## Rpl26 Large ribosomal subunit protein uL24 in Mus musculus [P61255] (entries 1 to 267 of 535)

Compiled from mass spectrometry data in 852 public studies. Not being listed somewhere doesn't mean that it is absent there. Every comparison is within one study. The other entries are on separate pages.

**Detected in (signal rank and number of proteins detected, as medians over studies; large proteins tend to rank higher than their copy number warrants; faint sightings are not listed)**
immortalized bone marrow-derived macrophages: #27 of 4400 (5 studies, 20 to 1600)
C2C12 cells: #58 of 7200 (1 study)
bone marrow inflammatory monocytes: #56 of 6700 (1 study)
hepatoma cells: #64 of 8600 (1 study)
Paneth cells (Mus musculus with Salmonella enterica): #53 of 4600 (1 study)
neuroblastoma tumor: #78 of 8200 (2 studies, 59 to 96)
inhibitory forebrain neurons: #53 of 3800 (1 study)
CGR8 cells: #77 of 6000 (1 study)
Paneth cells: #70 of 4600 (1 study)
cultured microglia: #91 of 7000 (1 study)
tenocytes: #87 of 6200 (1 study)
forebrain excitatory neurons: #80 of 4700 (1 study)
pancreatic epithelial cells: #87 of 5400 (1 study)
small cell lung cancer cells: #92 of 5700 (1 study)
BMA3.1A7 cells: #94 of 5500 (1 study)
MEF cells: #92 of 5100 (1 study)
leukemia stem cells: #110 of 6100 (2 studies, 74 to 140)
blood progenitor cells: #130 of 8300 (1 study)
peritoneal macrophages: #120 of 6800 (1 study)
splenic red pulp macrophages: #120 of 6400 (1 study)
pluripotent stem cells: #130 of 7000 (1 study)
E0771 cells: #120 of 6000 (1 study)
CD8+ T cells: #130 of 6500 (15 studies, middle half 86 to 340)
cardiac outflow tract: #130 of 6200 (1 study)
J774A.1 cells: #130 of 5900 (1 study)
IMG microglial cells: #150 of 7700 (2 studies, 100 to 200)
paw skin: #150 of 6900 (2 studies)
spinal cord macrophages: #160 of 8400 (1 study)
BV-2 cells: #140 of 6000 (5 studies, 52 to 380)
T-cell blasts: #120 of 4100 (1 study)
hematopoietic progenitor cells: #150 of 6600 (1 study)
jejunum: #140 of 5400 (3 studies, 78 to 320)
EpH4 cells: #85 of 1800 (1 study)
Pfa1 embryonic fibroblasts: #89 of 1900 (1 study)
CLU177 cells: #130 of 4100 (1 study)
Neuro-2a cells: #150 of 5200 (4 studies, 55 to 170)
embryonic stem cells: #150 of 4900 (26 studies, middle half 78 to 270)
calvaria: #150 of 4600 (1 study)
pancreatic cancer cells: #180 of 7100 (1 study)
bone marrow: #150 of 4400 (4 studies, 130 to 310)
dorsal root ganglion: #200 of 7900 (3 studies, 130 to 2700)
posterior presomitic mesoderm: #200 of 7400 (1 study)
cancer-associated fibroblasts: #170 of 5500 (1 study)
embryonic fibroblasts: #170 of 4800 (26 studies, middle half 110 to 340)
gastruloids: #180 of 5000 (1 study)
pancreatic cancer organoids: #180 of 5100 (1 study)
γδT17 cells: #200 of 6100 (1 study)
T cells: #180 of 5100 (4 studies, 69 to 370)
muscle stem cells: #200 of 5900 (2 studies, 150 to 240)
mini-oocytes: #200 of 6000 (1 study)
spleen: #210 of 6100 (13 studies, middle half 130 to 360)
AML12 cells: #170 of 4100 (3 studies, 130 to 380)
lineage-negative bone marrow cells: #170 of 4000 (1 study)
Ba/F3 cells: #190 of 4900 (3 studies, 180 to 610)
pelvis: #210 of 6100 (1 study)
primary myoblasts: #190 of 5000 (2 studies, 190 to 200)
Y1 cells: #160 of 3400 (1 study)
Hoxb8 progenitor cells: #190 of 4800 (1 study)
natural killer cells: #190 of 4600 (1 study)
kidney medullary cells: #180 of 4200 (1 study)
thymus: #250 of 7800 (3 studies, 170 to 440)
colon (Mus musculus with Citrobacter rodentium): #200 of 4700 (1 study)
cytotoxic T cells: #230 of 6600 (5 studies, 200 to 300)
RAW264.7 cells: #190 of 3800 (6 studies, 89 to 830)
pancreas: #220 of 4800 (4 studies, 86 to 600)
preCFU-E bone marrow progenitors: #210 of 4400 (1 study)
head: #240 of 5800 (1 study)
LM3 cells: #240 of 5800 (1 study)
femur: #250 of 6200 (1 study)
Th17 cells: #220 of 4600 (2 studies, 160 to 280)
stomach: #290 of 7700 (3 studies, 190 to 410)
bone marrow monocytes: #210 of 4100 (1 study)
ileum: #200 of 3600 (2 studies, 120 to 280)
kidney glomerulus: #310 of 8800 (1 study)
macrophages: #250 of 5500 (2 studies, 240 to 260)
anterior presomitic mesoderm: #290 of 7500 (1 study)
forearm bone: #270 of 6400 (1 study)
Hepa 1-6 cells: #260 of 6100 (2 studies, 240 to 290)
primary neurons: #320 of 9200 (1 study)
pancreatic islets: #250 of 5500 (7 studies, 95 to 1700)
immortalized macrophages: #200 of 3400 (2 studies, 110 to 300)
somites: #300 of 7500 (1 study)
preMegE bone marrow progenitors: #230 of 4200 (1 study)
NIH-3T3 cells: #220 of 4100 (10 studies, middle half 160 to 270)
MutuDC cells: #280 of 6400 (1 study)
adipose tissue: #290 of 6500 (1 study)
prostate: #200 of 3100 (2 studies, 170 to 230)
pre-B cells: #200 of 3000 (2 studies, 180 to 220)
lung adenocarcinoma cells: #280 of 5500 (1 study)
RIL-175 cells: #170 of 1900 (1 study)
CD4+ T cells: #300 of 6100 (9 studies, middle half 120 to 520)
intestinal organoids: #260 of 4600 (3 studies, 230 to 390)
AML cells: #290 of 5600 (1 study)
embryo: #290 of 5400 (2 studies, 150 to 420)
mIMCD-3 cells: #280 of 5100 (2 studies, 200 to 360)
alveolar macrophages: #250 of 4000 (1 study)
thoracic aorta: #360 of 7900 (1 study)
mast cells: #330 of 6600 (1 study)
spermatocytes: #340 of 7000 (1 study)
small intestine epithelium: #270 of 4200 (2 studies, 180 to 350)
MPC3 cells: #210 of 2500 (1 study)
peritoneal exudate cells: #280 of 4700 (1 study)
gonadal white adipocytes: #360 of 7600 (1 study)
neural progenitor cells: #200 of 2400 (3 studies, 61 to 540)
Pfa1 cells: #270 of 4100 (1 study)
spermatogonia: #330 of 5900 (2 studies, 280 to 370)
lung tumor-derived cells: #180 of 1800 (1 study)
bEnd.3 cells: #320 of 5300 (2 studies, 180 to 460)
hippocampal neurons: #380 of 7300 (2 studies, 180 to 580)
lymph node T cells: #370 of 7000 (1 study)
naive CD8+ T cells: #310 of 4700 (2 studies, 290 to 330)
hematopoietic stem cells: #180 of 1500 (3 studies, 100 to 1000)
neural stem cells: #270 of 3600 (4 studies, 210 to 890)
cardiac endothelial cells: #210 of 2100 (1 study)
intestinal crypts: #280 of 3800 (2 studies, 13 to 550)
osteoclasts: #270 of 3400 (1 study)
skin: #240 of 2600 (4 studies, 130 to 360)
distal colon: #360 of 6000 (1 study)
C2C12 myotubes: #290 of 3700 (4 studies, 26 to 440)
marginal zone B cells: #330 of 4900 (1 study)
splenic marginal zone B cells: #330 of 4900 (1 study)
blastocyst: #310 of 4200 (5 studies, 210 to 490)
MIN6 cells: #360 of 5600 (2 studies, 240 to 480)
embryonic cerebral cortex: #380 of 6200 (2 studies, 320 to 430)
ileum (Mus musculus with Schistosoma mansoni): #160 of 1100 (1 study)
submandibular gland: #300 of 3900 (1 study)
activated CD4+ T cells: #330 of 4600 (2 studies, 250 to 420)
fetal liver HSPCs: #300 of 3800 (1 study)
GT1-7 cells: #300 of 3700 (1 study)
intestinal epithelial cells: #430 of 7300 (1 study)
glomerulus: #330 of 4200 (5 studies, 130 to 710)
back skin: #300 of 3600 (1 study)
induced regulatory T cells: #310 of 3800 (1 study)
cecal submucosal edema: #230 of 2100 (1 study)
proximal colon: #400 of 5900 (1 study)
lung tumor: #370 of 5000 (2 studies, 200 to 540)
bone marrow-derived dendritic cells (Mus musculus with Murine coronavirus): #270 of 2600 (1 study)
Hoxb8-FL cells: #270 of 2600 (1 study)
microglia: #400 of 5600 (10 studies, middle half 250 to 700)
mammary tumor cells: #280 of 2800 (2 studies, 99 to 460)
bone marrow-derived macrophages (Mus musculus with Mycobacterium avium): #240 of 2100 (1 study)
liver-recruited macrophages: #370 of 4600 (1 study)
cecum: #360 of 4200 (1 study)
primary hepatocytes: #390 of 4900 (2 studies, 240 to 540)
colon crypt stem cells: #220 of 1600 (1 study)
retinal progenitor cells: #390 of 4700 (1 study)
activated B cells: #500 of 7800 (2 studies, 120 to 880)
preosteoclasts: #430 of 5600 (1 study)
spleen B cells: #440 of 5900 (2 studies, 400 to 490)
muscle-tendon junction: #340 of 3400 (1 study)
epididymal white adipose tissue: #400 of 4800 (5 studies, 86 to 1300)
fibroblasts: #470 of 6400 (2 studies, 340 to 600)
RAW264.7 cells (Mus musculus with Streptococcus suis): #320 of 2800 (1 study)
intestinal juice: #120 of 360 (1 study)
calvarial osteoblasts: #430 of 4800 (1 study)
Purkinje cells: #320 of 2600 (1 study)
tendon: #280 of 1900 (2 studies, 90 to 460)
sublingual gland: #390 of 3900 (1 study)
kidney abscess (Mus musculus with Staphylococcus aureus): #290 of 2100 (1 study)
blood myeloid cells: #500 of 6000 (1 study)
lens: #360 of 3100 (2 studies, 200 to 520)
colonic mucus: #260 of 1500 (1 study)
naive CD4+ T cells: #400 of 3500 (4 studies, 220 to 890)
abscess interface (Mus musculus with Staphylococcus aureus): #320 of 2200 (1 study)
Hoxb8-derived macrophages: #480 of 5100 (2 studies, 170 to 800)
sciatic nerve: #540 of 6400 (5 studies, 380 to 1000)
LSK hematopoietic stem and progenitor cells: #260 of 1500 (1 study)
bone marrow-derived dendritic cells: #360 of 2900 (2 studies, 300 to 430)
nucleus pulposus: #450 of 4300 (1 study)
cortical projection neurons: #260 of 1400 (1 study)
left atrium: #510 of 5300 (2 studies, 320 to 700)
bone marrow pro/pre-B cells: #460 of 4200 (1 study)
bone marrow-derived macrophages: #430 of 3600 (13 studies, middle half 230 to 920)
urinary catheter (Mus musculus with Enterococcus faecalis): #85 of 140 (1 study)
colon absorptive progenitor cells: #300 of 1600 (1 study)
LLC cells: #550 of 5500 (1 study)
large intestine: #640 of 7300 (1 study)
liver: #510 of 4500 (93 studies, middle half 340 to 840)
colon: #440 of 3300 (12 studies, middle half 370 to 520)
right atrium: #560 of 5500 (2 studies, 320 to 810)
neural retina: #600 of 6200 (2 studies, 500 to 710)
left ventricle: #530 of 4800 (5 studies, 300 to 820)
colon secretory progenitor cells: #260 of 1100 (1 study)
neocortex: #550 of 5100 (1 study)
brain endothelial cells: #480 of 3700 (6 studies, 290 to 1400)
splenic CD4+ T cells: #320 of 1700 (1 study)
hepatocytes: #510 of 3900 (5 studies, 100 to 1700)
C2C12 myoblasts: #340 of 1700 (1 study)
spinal cord neural stem cells: #600 of 5400 (1 study)
hippocampal CA pyramidal cell layer: #500 of 3800 (1 study)
oocytes: #440 of 2800 (6 studies, 170 to 690)
cornea: #270 of 1000 (2 studies, 180 to 350)
right ventricle: #590 of 4800 (4 studies, 320 to 1400)
gonadal adipose tissue: #680 of 6400 (1 study)
glomeruli: #850 of 9700 (1 study)
small intestine: #680 of 6000 (2 studies, 480 to 870)
spinal cord stem cell cultures: #610 of 4900 (1 study)
peripheral nerve: #480 of 2900 (1 study)
skeletal muscle: #530 of 3500 (14 studies, middle half 340 to 740)
cerebellum: #610 of 4500 (10 studies, middle half 410 to 1200)
granulosa cells: #520 of 3200 (1 study)
heart left ventricle: #630 of 4600 (4 studies, 350 to 1200)
tibialis anterior muscle: #410 of 2000 (3 studies, 290 to 580)
cortical neurons: #650 of 4900 (9 studies, middle half 410 to 720)
colon epithelial cells: #640 of 4700 (5 studies, 420 to 1800)
MC3T3 cells: #200 of 480 (1 study)
colon enterocytes: #360 of 1500 (1 study)
Hoxb8-derived neutrophils: #590 of 3900 (1 study)
subcutaneous white adipose tissue: #740 of 6100 (3 studies, 450 to 1000)
morula: #470 of 2400 (4 studies, 320 to 1300)
B16 cells: #730 of 5600 (1 study)
PMJ2-R cells: #190 of 370 (1 study)
lymph node fibroblastic reticular cells: #520 of 2800 (1 study)
cortical GFP-negative cells: #620 of 3900 (2 studies, 500 to 750)
ovary: #840 of 6900 (2 studies, 740 to 940)
kidney tubules: #790 of 6100 (2 studies, 730 to 850)
gastric epithelial cells: #670 of 4400 (1 study)
saliva: #540 of 2700 (1 study)
kidney (Mus musculus with Mouse kidney parvovirus): #470 of 2100 (1 study)
dentate gyrus granule cell layer: #630 of 3700 (1 study)
brainstem: #720 of 5000 (2 studies, 300 to 1100)
monocytic MDSCs: #450 of 1900 (1 study)
bone marrow neutrophils: #640 of 3700 (4 studies, 270 to 930)
lung: #740 of 5000 (22 studies, middle half 520 to 1200)
reticulocytes: #470 of 2000 (1 study)
3T3-L1 adipocytes: #580 of 3000 (1 study)
lung endothelial cells: #320 of 900 (1 study)
circle of Willis: #680 of 4000 (1 study)
retina: #720 of 4400 (13 studies, middle half 580 to 810)
pulmonary artery smooth muscle cells: #510 of 2200 (1 study)
podocytes: #810 of 5500 (2 studies, 650 to 960)
NSC-34 cells: #870 of 6300 (1 study)
B cells: #760 of 4700 (2 studies, 650 to 860)
N9 microglia: #880 of 6300 (1 study)
mesangial cells: #650 of 3500 (1 study)
midbrain: #790 of 5100 (1 study)
brown adipose tissue: #740 of 4500 (10 studies, middle half 560 to 990)
testis: #830 of 5500 (8 studies, middle half 590 to 1100)
reprogrammed hepatocytes: #690 of 3800 (1 study)
Th2 cells: #960 of 7200 (2 studies, 240 to 1700)
glomerular endothelial cells: #720 of 4000 (1 study)
motor cortex: #520 of 2100 (1 study)
hypothalamus: #720 of 3900 (9 studies, middle half 570 to 960)
flexor digitorum brevis muscle: #480 of 1700 (1 study)
pericytes: #830 of 5000 (1 study)
germinal vesicle oocytes: #720 of 3800 (2 studies)
kidney cortex: #500 of 1800 (1 study)
MH22a cells: #940 of 6300 (1 study)
forepaw: #700 of 3500 (1 study)
oocytes and preimplantation embryos: #620 of 2600 (1 study)
colon tuft cells: #350 of 830 (1 study)
gastrocnemius muscle: #680 of 3100 (6 studies, 540 to 1100)
tail tendon: #600 of 2300 (1 study)
skeletal muscle fibers: #510 of 1700 (2 studies, 320 to 700)
full-grown oocytes: #710 of 3200 (2 studies, 240 to 1200)
kidney: #920 of 5100 (24 studies, middle half 520 to 1000)
activated splenocytes: #910 of 5000 (1 study)
cardiomyocytes: #810 of 3900 (2 studies, 480 to 1100)
alveolar type 2 cells: #800 of 3700 (1 study)
MII oocytes: #940 of 5200 (3 studies, 890 to 1400)
soleus muscle: #880 of 4500 (6 studies, 440 to 1400)
aorta: #790 of 3600 (5 studies, 200 to 1100)
heart endothelial cells: #380 of 820 (1 study)
cornea (Mus musculus with Homo sapiens): #380 of 830 (1 study)
metaphase II oocytes: #540 of 1600 (1 study)
sperm: #870 of 4200 (3 studies, 810 to 2300)
heart: #820 of 3600 (33 studies, middle half 640 to 1000)